== Rattus norvegicus Leukemia inhibitory factor receptor (Lifr) ==

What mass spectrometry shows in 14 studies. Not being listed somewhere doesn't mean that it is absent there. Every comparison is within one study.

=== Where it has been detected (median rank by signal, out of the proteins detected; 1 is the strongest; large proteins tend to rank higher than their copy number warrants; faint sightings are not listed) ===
• bronchoalveolar lavage fluid	rank 310 of 470 (1 study)
• cochlea	rank 860 of 2000 (1 study)
• urine	rank 890 of 1900 (1 study)
• neurointermediate lobe of pituitary	rank 2500 of 6800 (1 study)
• brain	rank 1900 of 2800 (1 study)
• heart	rank 2500 of 4400 (2 studies, 400 to 4600)
• trigeminal ganglion	rank 3000 of 4800 (1 study)
• primitive heart tube	rank 4000 of 7100 (1 study)
• heart primordium	rank 4100 of 7200 (1 study)
• left atrium	rank 3800 of 5600 (1 study)
• glomerulus	rank 4000 of 6200 (1 study)
• right atrium	rank 4000 of 5700 (1 study)
• spinal cord	rank 4500 of 7100 (1 study)

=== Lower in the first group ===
• lungs of neonatal rats | bronchopulmonary dysplasia model with vehicle vs sham | quantified only in Sham (n=6)
• lung tissue of rats | 6 h after oleic acid vs before treatment | 1.6× (n=3)

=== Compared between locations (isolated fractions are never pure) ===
• Rattus norvegicus | skeletal muscle vs liver, both fresh frozen | 4× lower (n=4)
• Rattus norvegicus | testis vs liver, both fresh frozen | 9.6× lower (n=4)